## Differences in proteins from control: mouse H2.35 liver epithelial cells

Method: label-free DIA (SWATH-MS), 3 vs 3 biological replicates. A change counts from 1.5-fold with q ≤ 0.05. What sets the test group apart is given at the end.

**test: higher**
Mrfap1 – MORF4 family-associated protein 1	28x
Loxl2 – Lysyl oxidase homolog 2	8.6x
Cdt1 – DNA replication factor Cdt1	7.3x
Mlf2 – Myeloid leukemia factor 2	6.8x
Limd1 – LIM domain-containing protein 1	6.4x
Ghitm – Growth hormone-inducible transmembrane protein	6.1x
Stat3 – Signal transducer and activator of transcription 3	5.4x
Hmox1 – Heme oxygenase 1	5.1x
Atp6ap2 – Renin receptor	5x
Col6a1 – Collagen alpha-1(VI) chain	4.9x
Plin2 – Perilipin-2	4.6x
Cdkn2a – Cyclin-dependent kinase inhibitor 2A	4.5x
Klhl22 – Kelch-like protein 22	4.2x
Pld3 – 5'-3' exonuclease PLD3	3.5x
Lamb2 – Laminin subunit beta-2	3.4x
Pkn1 – Serine/threonine-protein kinase N1	3.3x
Nosip – Nitric oxide synthase-interacting protein	3.1x
Sqle – Squalene monooxygenase	3x
Ppil2 – RING-type E3 ubiquitin-protein ligase PPIL2	2.8x
Wdr6 – tRNA (34-2'-O)-methyltransferase regulator WDR6	2.8x
Ifitm3 – Interferon-induced transmembrane protein 3	2.8x
Sh3bp4 – SH3 domain-binding protein 4	2.8x
Golm1 – Golgi membrane protein 1	2.7x
Yipf3 – Protein YIPF3	2.7x
Lama5 – Laminin subunit alpha-5	2.5x
H2-K1 – H-2 class I histocompatibility antigen, K-D alpha chain	2.4x
Timm8b – Mitochondrial import inner membrane translocase subunit Tim8 B	2.3x
Mfge8 – Lactadherin	2.3x
Zwint – Outer kinetochore KNL1 complex subunit ZWINT	2.2x
Asah1 – Acid ceramidase	2.1x
Neu1 – Sialidase-1	1.9x
Dag1 – Dystroglycan 1	1.9x
Uhrf1 – E3 ubiquitin-protein ligase UHRF1	1.8x
Gtf2b – Transcription initiation factor IIB	1.8x
Fkbp8 – Peptidyl-prolyl cis-trans isomerase FKBP8	1.7x
Fam50a – Protein FAM50A	1.6x
Sec24b – Sec24-related gene family, member B (S. cerevisiae)	1.6x
Tmem263 – Transmembrane protein 263	1.6x

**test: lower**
N – Nucleoprotein from Murine coronavirus	14000x
M – Membrane protein from Murine coronavirus	2400x
S – Spike glycoprotein from Murine coronavirus	780x
Jun – Transcription factor Jun	18x
Brd7 – Bromodomain-containing protein 7	4.6x
Fosl2 – Fos-related antigen 2	4.2x
Junb – Transcription factor JunB	4.1x
Adam10 – Disintegrin and metalloproteinase domain-containing protein 10	3.3x
Epha2 – Ephrin type-A receptor 2	2.2x
Cth – Cystathionine gamma-lyase	1.7x
Rrp12 – RRP12-like protein	1.6x
Tpt1 – Translationally-controlled tumor protein	1.6x
Ppa1 – Inorganic pyrophosphatase	1.5x
Ddx21 – Nucleolar RNA helicase 2	1.5x
Rrs1 – Ribosome biogenesis regulatory protein homolog	1.5x

The two groups: 10 µM remdesivir vs infected DMSO control. Mouse H2.35 hepatocyte-derived cells were infected with murine hepatitis virus A59, a model betacoronavirus. They were then cultured for 24 hours with 10 µM remdesivir or DMSO vehicle. Remdesivir is a nucleotide analogue prodrug that stalls the viral RNA-dependent RNA polymerase, and this high dose served as a positive control for full inhibition.

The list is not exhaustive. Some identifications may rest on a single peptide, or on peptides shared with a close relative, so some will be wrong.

Viral nucleoprotein, membrane and spike proteins drop by orders of magnitude. The AP-1 transcription factors Jun, JunB and Fos-related antigen 2 also fall. Uninfected cells share most of these host differences, so the list largely reflects the removal of infection rather than a direct effect of remdesivir on host proteins.